Chlorocebus sabaeus NDUFA9, NADH:ubiquinone oxidoreductase subunit A9

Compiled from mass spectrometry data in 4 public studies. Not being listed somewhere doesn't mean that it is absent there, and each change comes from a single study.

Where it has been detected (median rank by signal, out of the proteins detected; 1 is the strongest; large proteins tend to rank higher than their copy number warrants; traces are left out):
COS-7 cells [no. 890 of 7900 (1 study)]
Vero E6 cells [no. 1900 of 5100 (2 studies, 830 to 2900)]
Vero E6 cells (Chlorocebus sabaeus with Severe acute respiratory syndrome coronavirus 2) [no. 2400 of 4400 (3 studies, 1200 to 3000)]